## Cricetulus griseus Eukaryotic translation initiation factor 4 gamma 1 (Eif4g1) [G3I306]

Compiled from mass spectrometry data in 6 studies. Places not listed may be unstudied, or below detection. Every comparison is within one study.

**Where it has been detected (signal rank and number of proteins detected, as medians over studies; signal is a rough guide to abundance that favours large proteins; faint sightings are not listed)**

CHO-K1 cells: rank 91 of 3000 (5 studies, 36 to 340)
CHO-K1GS cells: rank 180 of 4700 (1 study)
CHO cells: rank 100 of 1100 (1 study)

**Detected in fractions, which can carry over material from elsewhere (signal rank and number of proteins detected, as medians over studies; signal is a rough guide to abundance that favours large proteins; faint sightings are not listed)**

CHO-K1 cells, microvesicles: rank 50 of 300 (1 study)

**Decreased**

CHO DP-12 cells in fed-batch suspension culture, day 8; concentrated feed (hyperosmolality) vs control medium addition, day 8: 1.9x (n=4)

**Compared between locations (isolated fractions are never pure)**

Cricetulus griseus CHO-K1 cells; small extracellular vesicles vs microvesicles, logarithmic phase: quantified only in MV log phase (n=2)
Cricetulus griseus CHO-K1 cells; small extracellular vesicles vs microvesicles, late death phase: quantified only in MV late death (n=2)
Cricetulus griseus CHO-K1 cells; small extracellular vesicles vs soluble host cell protein, late death phase: quantified only in HCP late death (n=2)